Gly-Tyr

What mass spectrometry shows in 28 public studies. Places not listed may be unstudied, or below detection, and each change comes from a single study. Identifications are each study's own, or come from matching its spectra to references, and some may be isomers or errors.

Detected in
• feces (Mus musculus)	6 studies
• saliva (Homo sapiens)	2 studies
• feces (Homo sapiens)	2 studies
• stool (Homo sapiens)	2 studies
• small intestine contents (Mus musculus)	2 studies
• feces (Rattus norvegicus)	2 studies
• cultured cells (Cladosporium cladosporioides)	1 study
• cultured cells (Cladosporium herbarum)	1 study
• vaginal fluid (Homo sapiens)	1 study
• sputum (Homo sapiens)	1 study
• jejunum lumen (Homo sapiens)	1 study
• intestinal lumen (Homo sapiens)	1 study
• cultured cells (Lacticaseibacillus casei)	1 study
• ileal contents (Mus musculus)	1 study
• small intestine (Mus musculus)	1 study
• duodenum (Mus musculus)	1 study
• small intestinal content (Mus musculus)	1 study
• colon (Mus musculus)	1 study
• jejunum (Mus musculus)	1 study
• stomach (Mus musculus)	1 study
• cecal contents (Mus musculus)	1 study
• cecal contents (Mus musculus with Eggerthella lenta)	1 study
• large intestine contents (Mus musculus)	1 study
• large intestine contents (Mus musculus with Eggerthella lenta)	1 study
• small intestine contents (Mus musculus with Eggerthella lenta)	1 study
• small intestine lumen (Mus sp.)	1 study
• sewage sludge (microbial community)	1 study

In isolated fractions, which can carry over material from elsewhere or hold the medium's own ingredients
• cultured cells, culture medium (Staphylococcus aureus)	2 studies
• stromatolite barrage pool water, dissolved organic matter (microbial community)	1 study